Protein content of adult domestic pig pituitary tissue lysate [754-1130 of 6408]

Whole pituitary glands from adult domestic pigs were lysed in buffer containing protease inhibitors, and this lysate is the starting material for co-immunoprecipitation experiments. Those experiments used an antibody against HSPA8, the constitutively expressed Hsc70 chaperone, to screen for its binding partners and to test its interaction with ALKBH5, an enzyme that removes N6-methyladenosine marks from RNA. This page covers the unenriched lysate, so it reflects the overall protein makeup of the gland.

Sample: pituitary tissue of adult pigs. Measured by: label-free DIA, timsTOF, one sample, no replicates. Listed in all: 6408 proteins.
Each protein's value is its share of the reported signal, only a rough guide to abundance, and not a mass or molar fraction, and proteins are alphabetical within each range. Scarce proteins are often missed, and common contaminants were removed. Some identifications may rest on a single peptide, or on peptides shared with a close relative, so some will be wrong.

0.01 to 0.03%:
MHC class I antigen (A0A218KAH2); non-specific serine/threonine protein kinase (A0A286ZWQ7); Ig-like domain-containing protein (A0A287AP95); Propionyl-CoA carboxylase alpha chain, mitochondrial (A0A287B5L2); Tyrosine-protein kinase (A0A480EQ92); Nascent polypeptide-associated complex subunit alpha isoform X2 (A0A480EUT8); Plasma protease C1 inhibitor (A0A480HD67); Exportin-7 (A0A480HN04); Glutathione-dependent dehydroascorbate reductase (A0A480HNH3); Polypeptide N-acetylgalactosaminyltransferase (A0A480HQC2); Asparagine synthetase [glutamine-hydrolyzing] (A0A480HZB3); Phosphatidylinositol 3,4,5-trisphosphate 5-phosphatase 2 (A0A480I2F7); Phospholipid-transporting ATPase (A0A480IQ55); Estradiol 17-beta-dehydrogenase 11 (A0A480IS41); Host cell factor 1 isoform X2 (A0A480J284); Alpha-actinin-1 (A0A480J3H1); Dihydropyrimidinase-related protein 3 (A0A480J4N5); Cytoplasmic dynein 1 intermediate chain 2 (A0A480J4T8); Acylamino-acid-releasing enzyme (A0A480JIF5); leucine--tRNA ligase (A0A480JIP6); Golgin subfamily A member 5 (A0A480JQT9); Calpain-2 catalytic subunit (A0A480JWG2); Integrin beta (A0A480JX12); Eukaryotic translation initiation factor 2 subunit 2 (A0A480KE17).
RasGAP-activating-like protein 1 (A0A480KNF3); Rab-like protein 6 isoform 1 (A0A480L7X4); AP-3 complex subunit delta-1 isoform 2 (A0A480LQ52); Ribonuclease inhibitor (A0A480LRK1); Calcium-transporting ATPase (A0A480M6X9); RNA helicase (A0A480MPT2); NAD(+) hydrolase SARM1 (A0A480MW23); Mitochondrial carrier homolog 2 isoform X1 (A0A480ND03); Ubiquitin carboxyl-terminal hydrolase (A0A480NR20); coproporphyrinogen oxidase (A0A480NU83); LanC-like protein 2 (A0A480PU73); Fumarate hydratase, mitochondrial (A0A480Q1V4); Tuberin isoform 9 (A0A480QDB2); Mannose-1-phosphate guanyltransferase alpha (A0A480QK53); Valacyclovir hydrolase isoform 1 (A0A480QPG8); Dynein regulatory complex protein 1 (A0A480QXP6); Beta-centractin (A0A480R7G2); 10-formyltetrahydrofolate dehydrogenase (A0A480R857); Leucine-rich PPR motif-containing protein, mitochondrial (A0A480RSX2); ER membrane protein complex subunit 1 (A0A480S6S0); protein disulfide-isomerase (A0A480S9R4); Inter-alpha-trypsin inhibitor heavy chain H1 (A0A480SMW8); Septin (A0A480TPT3); Peripheral plasma membrane protein CASK isoform X2 (A0A480UFA0).
Cytosolic acyl coenzyme A thioester hydrolase isoform X1 (A0A480UHI4); Oxysterol-binding protein (A0A480VBR5); NADH dehydrogenase [ubiquinone] 1 alpha subcomplex subunit 10, mitochondrial (A0A480VND1); RNA helicase (A0A480WFZ9); Prolyl endopeptidase (A0A480WGK4); Proteasome subunit beta (A0A480WQB6); Protein RUFY3 isoform 1 (A0A480WWW5); Dynactin subunit 4 (A0A480WY72); Fumarylacetoacetase (A0A480WZ72); Translation initiation factor IF-2, mitochondrial isoform a (A0A480XA07); Translation initiation factor eIF2B subunit epsilon (A0A480XDI2); Signal recognition particle subunit SRP72 (A0A480XH08); Nucleoside diphosphate kinase (A0A480XRF3); Protein MON2 homolog (A0A480XSG5); Golgi reassembly-stacking protein 2 isoform 1 (A0A480XY68); Ubiquitin carboxyl-terminal hydrolase 47 (A0A480YVN3); Tripeptidyl-peptidase 2 (A0A480Z3Y7); Endonuclease domain-containing 1 protein (A0A480ZTV3); Glutathione reductase (A0A481AHR6); Dihydropyrimidinase-related protein 3 isoform 2 (A0A481C5V6); Serine/threonine-protein phosphatase 2A 55 kDa regulatory subunit B (A0A481CTQ7); Testican-2 isoform 2 (A0A481D6I2); Signal peptidase complex subunit 1 (A0A481DH50); Serine/threonine-protein phosphatase (A0A4X1T2B5).
5-AMP-activated protein kinase catalytic subunit alpha-1 (A0A4X1T2W0); Oxidoreductase HTATIP2 (A0A4X1T3H8); Pitrilysin metalloproteinase 1 (A0A4X1T3K6); Acidic leucine-rich nuclear phosphoprotein 32 family member (A0A4X1T6H6); ATP synthase subunit b (A0A4X1TA12); Glutathione S-transferase (A0A4X1TDH8); N-acetylgalactosamine-6-sulfatase (A0A4X1TE77); Cytochrome c oxidase subunit NDUFA4 (A0A4X1TPE6); Receptor-type tyrosine-protein phosphatase-like N (A0A4X1UAL3); Sterol 26-hydroxylase, mitochondrial (A0A4X1UIJ8); LRRCT domain-containing protein (A0A4X1UL93); Mannose-P-dolichol utilization defect 1 protein (A0A4X1V178); RNA-binding protein FXR1 (A0A4X1V2E1); Attractin (A0A4X1V570); Thioredoxin domain-containing protein (A0A4X1VA84); 10 kDa heat shock protein, mitochondrial (A0A4X1VDZ5); 40S ribosomal protein S27 (A0A4X1VJK0); 26S proteasome non-ATPase regulatory subunit 14 (A0A4X1VNA1); FERM domain-containing protein (A0A4X1VRE3); Thimet oligopeptidase (A0A4X1VS58); GOLD domain-containing protein (A0A4X1VVX5); Glycogen [starch] synthase (A0A4X1VZC5); Eukaryotic translation initiation factor 5B (A0A4X1W2K4); phosphoinositide 5-phosphatase (A0A4X1W9T1).
AB hydrolase-1 domain-containing protein (A0A8D0MDZ9); Ankyrin-3 (A0A8D0NUY2); ADF-H domain-containing protein (A0A8D0P3W5); SUMO-activating enzyme subunit 2 (A0A8D0P6N2); PID domain-containing protein (A0A8D0PRU9); UBC core domain-containing protein (A0A8D0PWY2); Prothrombin (A0A8D0SE16); Thioredoxin domain-containing protein (A0A8D0SRS2); Ig-like domain-containing protein (A0A8D0SX18); Complement component C7 (A0A8D0ZAM7); Receptor-type tyrosine-protein phosphatase N2 (A0A8D1GMP7); Aldehyde dehydrogenase domain-containing protein (A0A8D1H2N4); RRM domain-containing protein (A0A8D1PKS8); Bcl-2 Bcl-2 homology region 1-3 domain-containing protein (A0A8D1V7L9); Thyrotropin subunit beta (A0A8D1Y496); Alpha-1-B glycoprotein (A1BG); ATP binding cassette subfamily E member 1 (ABCE1); Acyl-CoA dehydrogenase family member 8 (ACAD8); Acylphosphatase (ACYP1); Disintegrin and metalloproteinase domain-containing protein 10 (ADAM10); Adducin 1 (ADD1); Protein argonaute-3 (AGO3); Mitochondrial apoptosis-inducing factor 1 transcript variant 1 (AIFM1); Adenylate kinase isoenzyme 1 (AK1).
Delta-1-pyrroline-5-carboxylate synthase (ALDH18A1); Multifunctional fusion protein (ALDH4A1); Annexin (ANXA4); Annexin (ANXA7); AP complex subunit sigma (AP1S1); AP-3 complex subunit beta (AP3B1); AP-3 complex subunit beta (AP3B2); Adenine phosphoribosyltransferase (APRT); Rho GTPase activating protein 36 (ARHGAP36); ADP ribosylation factor like GTPase 1 (ARL1); Actin-related protein 2/3 complex subunit (ARPC1A); Arylsulfatase A (ARSA); argininosuccinate synthase (ASS1); Atlastin GTPase 3 (ATL3); ATP synthase subunit (ATP5MG); V-type proton ATPase subunit C (ATP6V1C1); V-type proton ATPase subunit D (ATP6V1D); ATPase H+ transporting V1 subunit E1 (ATP6V1E1); 2-oxoisovalerate dehydrogenase subunit alpha (BCKDHA); Biliverdin reductase B (BLVRB); Calcyclin-binding protein (CACYBP); calcium/calmodulin-dependent protein kinase (CAMK2B); ATP-dependent (S)-NAD(P)H-hydrate dehydratase (CARKD); Coiled-coil domain-containing protein 22 (CCDC22).
Tetraspanin (CD63); Cell division control protein 42 homolog (CDC42); Cytoskeleton associated protein 5 (CKAP5); N-acylneuraminate cytidylyltransferase (CMAS); UMP-CMP kinase (CMPK1); Coatomer subunit epsilon (COPE); COP9 signalosome subunit 2 (COPS2); COP9 signalosome complex subunit 4 (COPS4); COP9 constitutive photomorphogenic-like subunit 5 (COPS5); Coronin (CORO1B); Carboxypeptidase B2 (CPB2); Carboxypeptidase D (CPD); RNA-binding protein 12 (CPNE1); Cleavage and polyadenylation specificity factor subunit 6 (CPSF6); Cleavage and polyadenylation specific factor 7 (CPSF7); Carnitine O-palmitoyltransferase 2, mitochondrial (CPT2); Carboxypeptidase Z (CPZ); Carnitine O-acetyltransferase (CRAT); Quinone oxidoreductase (CRYZ); Cysteine and glycine-rich protein 1 (CSRP1); Catenin beta 1 (CTNNB1); Cullin 3 (CUL3); Cullin 5 (CUL5); Dynactin subunit 2 (DCTN2).
RNA helicase (DDX3X); RNA helicase (DDX42); Probable ATP-dependent RNA helicase DDX5 (DDX5); Direct IAP-binding protein with low pI (DIABLO); Acetyltransferase component of pyruvate dehydrogenase complex (DLAT); Dynamin-1-like protein (DNM1L); Dipeptidyl peptidase 7 (DPP7); Dynein light intermediate chain (DYNC1LI1); Ecm29 proteasome adaptor and scaffold (ECPAS); 116 kDa U5 small nuclear ribonucleoprotein component (EFTUD2); Eukaryotic translation initiation factor 3 subunit E (EIF3E); Eukaryotic translation initiation factor 3 subunit G (EIF3G); Eukaryotic translation initiation factor 3 subunit H (EIF3H); Eukaryotic translation initiation factor 3 subunit I (EIF3I); Eukaryotic translation initiation factor 3 subunit L (EIF3L); Erythrocyte membrane protein band 4.1 like 2 (EPB41L2); Epoxide hydrolase 2 (EPHX2); Endoplasmic reticulum-Golgi intermediate compartment protein (ERGIC3); Mitogen-activated protein kinase (ERK2); Extended synaptotagmin 2 (ESYT2); Exocyst complex component 1 (EXOC1); Fas associated factor 1 (FAF1); Family with sequence similarity 98 member A (FAM98A); Fructose-1,6-bisphosphatase 1 (FBP1).
Farnesyl pyrophosphate synthase (FDPS); peptidylprolyl isomerase (FKBP5); peptidylprolyl isomerase (FKBP9); protein-ribulosamine 3-kinase (FN3KRP); Fascin-like domain-containing protein (FSCN1); Follitropin subunit beta (FSHB); Follistatin like 5 (FSTL5); G3BP stress granule assembly factor 1 (G3BP1); Lysosomal alpha-glucosidase (GAA); 1,4-alpha-glucan branching enzyme (GBE1); Glutaryl-CoA dehydrogenase, mitochondrial (GCDH); Glycerophosphodiester phosphodiesterase domain containing 5 (GDPD5); GDP-L-fucose synthase (GFUS); Alpha-galactosidase (GLA); Lactoylglutathione lyase (GLO1); Glutaredoxin-3 (GLRX3); Guanine nucleotide-binding protein-like 1 (GNL1); Gephyrin (GPHN); Glyoxylate and hydroxypyruvate reductase (GRHPR); Glutathione synthetase (GSS); Vigilin (HDLBP); Heterogeneous nuclear ribonucleoprotein L (HNRNPL); Heteroous nuclear ribonucleoprotein M (HNRNPM); RRM domain-containing protein (HNRNPR).
Heterochromatin protein 1-binding protein 3 (HP1BP3); HECT-type E3 ubiquitin transferase (HUWE1); Isocitrate dehydrogenase (IDH3A); Inhibitor of carbonic anhydrase (INHCA); Integrin alpha FG-GAP repeat containing 1 (ITFG1); Inter-alpha-trypsin inhibitor heavy chain H3 (ITIH3); Inter-alpha-trypsin inhibitor heavy chain 4 (ITIH4); Junction plakoglobin (JUP); K Homology domain-containing protein (KHDRBS1); Kinesin family member 21A (KIF21A); Kininogen 1 (KNG1); Galectin-3-binding protein (LGALS3BP); LIM domain and actin-binding protein 1 (LIMA1); Leucyl/cystinyl aminopeptidase (LNPEP); Globin domain-containing protein (LOC100515788); Large ribosomal subunit protein eL33 (LOC100519675); Thymopoietin (LOC100622780); protein-synthesizing GTPase (LOC100624149); MARVEL domain-containing protein (MAL2); alpha-mannosidase (MAN2C1); MAP7 domain containing 1 (MAP7D1); Mitogen-activated protein kinase (MAPK3); Microtubule associated protein RP/EB family member 3 (MAPRE3); Metallo-beta-lactamase domain containing 2 (MBLAC2).
methylcrotonoyl-CoA carboxylase (MCCC2); LRP chaperone MESD (MESD); Mannose-6-phosphate isomerase (MPI); Methylthioribose-1-phosphate isomerase (MRI1); MYG1 exonuclease (MYG1); Myosin IC (MYO1C); Nck-associated protein 1 (NCKAP1); Nicastrin (NCSTN); Neuronal growth regulator 1 (NEGR1); NHL repeat containing 3 (NHLRC3); Nidogen 1 (NID1); Glycylpeptide N-tetradecanoyltransferase (NMT1); Non-POU domain containing octamer binding (NONO); NAD(P)H dehydrogenase [quinone] 1 (NQO1); Nucleobindin-1 (NUCB1); Nuclear pore complex protein Nup93 (NUP93); Dynamin-like GTPase OPA1, mitochondrial (OPA1); non-specific serine/threonine protein kinase (PAK2); Poly [ADP-ribose] polymerase (PARP1); 6-phosphogluconolactonase (PGLS); Phosphoglucomutase 2 like 1 (PGM2L1); Membrane-associated progesterone receptor component 1 (PGRMC1); Progesterone receptor membrane component 2 (PGRMC2); Prohibitin (PHB).
Proteolipid protein 2 (PLP2); Mitochondrial-processing peptidase subunit beta (PMPCB); Purine nucleoside phosphorylase (PNP); GDP-fucose protein O-fucosyltransferase 1 (POFUT1); Protein O-glucosyltransferase 1 (POGLUT1); NADPH--cytochrome P450 reductase (POR); inorganic diphosphatase (PPA1); Serine/threonine-protein phosphatase PP1-beta catalytic subunit (PPP1CB); Protein phosphatase 1 regulatory subunit 7 (PPP1R7); Serine/threonine-protein phosphatase (PPP5C); Palmitoyl-protein thioesterase 1 (PPT1); cAMP-dependent protein kinase type II-alpha regulatory subunit (PRKAR2A); Protein kinase cAMP-dependent type II regulatory subunit beta (PRKAR2B); Glucosidase 2 subunit beta (PRKCSH); Pre-mRNA-processing factor 19 (PRPF19); Proline rich coiled-coil 1 (PRRC1); Prune exopolyphosphatase (PRUNE); Peroxiredoxin-like 2A (PRXL2A); Proteasome subunit alpha type (PSMA2); Proteasome subunit alpha type (PSMA3); Proteasome subunit alpha type (PSMA5); Proteasome subunit beta (PSMB3); Proteasome subunit beta (PSMB6); Queuosine 5-phosphate N-glycosylase/hydrolase (QNG1).
R3H domain-containing protein (R3HCC1); RAB11B, member RAS oncogene family (RAB11B); RAB35, member RAS oncogene family (RAB35); Ras-related protein Rab-3 (RAB3C); RAB3 GTPase activating non-catalytic protein subunit 2 (RAB3GAP2); Ras-related protein Rab-5A (RAB5A); Protein kinase domain-containing protein (RAB5B); Geranylgeranyl transferase type-2 subunit alpha (RABGGTA); Ribokinase (RBKS); Protein arginine N-methyltransferase 5 (RBM23); Retinol-binding protein (RBP4); cullin-RING-type E3 NEDD8 transferase (RBX1); All-trans-retinol 13,14-reductase (RETSAT); Mitochondrial Rho GTPase (RHOT1); Rho-associated protein kinase 2 (ROCK2); Replication protein A subunit (RPA1); Large ribosomal subunit protein uL11 (RPL12); Large ribosomal subunit protein uL14 (RPL23); Large ribosomal subunit protein eL29 (RPL29); Large ribosomal subunit protein eL30 (RPL30); Large ribosomal subunit protein uL18 (RPL5); Small ribosomal subunit protein eS28 (RPS28); Small ribosomal subunit protein eS1 (RPS3A); Small ribosomal subunit protein uS7 (RPS5).
Ribosomal protein S6 kinase (RPS6KA3); SAMM50 sorting and assembly machinery component (SAMM50); Saccharopine dehydrogenase-like oxidoreductase (SCCPDH); Sec1 family domain containing 1 (SCFD1); Succinate dehydrogenase [ubiquinone] iron-sulfur subunit, mitochondrial (SDHB); Signal peptidase complex catalytic subunit SEC11 (SEC11A); Protein SEC13 homolog (SEC13); SEC61 translocon subunit alpha 1 (SEC61A1); J domain-containing protein (SEC63); Septin-2 (SEPTIN2); Splicing factor 3B subunit 3 (SF3B3); Endophilin-B2 (SH3GLB2); Helicase SKI2W (SKIV2L); Mitochondrial 2-oxoglutarate/malate carrier protein (SLC25A11); Mitochondrial glutamate carrier 1 (SLC25A22); ADP/ATP translocase (SLC25A6); Major facilitator superfamily (MFS) profile domain-containing protein (SLC2A13); Phosphoribosyl pyrophosphate synthase-associated protein 2 (SLC5A10); Multifunctional fusion protein (SNAP25); U1 small nuclear ribonucleoprotein 70 kDa (SNRNP70); Small nuclear ribonucleoprotein Sm D3 (SNRPD3); Sorting nexin-2 (SNX2); Signal peptidase complex subunit 3 (SPCS3); SPARC (osteonectin), cwcv and kazal like domains proteoglycan 3 (SPOCK3).
Sepiapterin reductase (SPR); Serine/arginine-rich splicing factor 1 (SRSF1); Serine and arginine rich splicing factor 6 (SRSF6); Translocon-associated protein subunit delta (SSR4); ST8 alpha-N-acetyl-neuraminide alpha-2,8-sialyltransferase 3 (ST8SIA3); Signal transducer and activator of transcription (STAT1); Stomatin like 3 (STOML3); Serine-threonine kinase receptor-associated protein (STRAP); dolichyl-diphosphooligosaccharide--protein glycotransferase (STT3B); Syntaxin-1B (STX1B); Syntaxin-7 (STX7); Succinate--CoA ligase (SUCLG1); Surfeit locus protein 4 (SURF4); Transducin beta like 2 (TBL2); Transmembrane 9 superfamily member (TM9SF3); Transmembrane protein 43 (TMEM43); protein disulfide-isomerase (TMX3); Transportin 1 (TNPO1); Target of myb1 membrane trafficking protein (TOM1); TNF receptor associated protein 1 (TRAP1); TROVE domain family, member 2 (TROVE2); Sulfurtransferase (TST); Tetratricopeptide repeat protein 38 (TTC38); NEDD8-activating enzyme E1 catalytic subunit (UBA3).
Ubiquitin-like modifier-activating enzyme 5 (UBA5); Ubiquitin like modifier activating enzyme 6 (UBA6); Ubiquitin conjugating enzyme E2 D3 (UBE2D3); Ubiquitin conjugating enzyme E2 M (UBE2M); UBC core domain-containing protein (UBE2V2); Ubiquitin recognition factor in ER associated degradation 1 (UFD1); UDP-glucose 6-dehydrogenase (UGDH); short-chain acyl-CoA dehydrogenase (UNC119B); Ubiquinol-cytochrome c reductase core protein 1 (UQCRC1); Ubiquitin carboxyl-terminal hydrolase (USP14); Ubiquitin carboxyl-terminal hydrolase (USP15); Ubiquitin carboxyl-terminal hydrolase 7 (USP7); VPS26, retromer complex component A (VPS26A); WD repeat-containing protein 44 (WDR44); X-prolyl aminopeptidase 1 (XPNPEP1); Exportin 1 (XPO1); Yip1 domain family member 5 (YIPF5).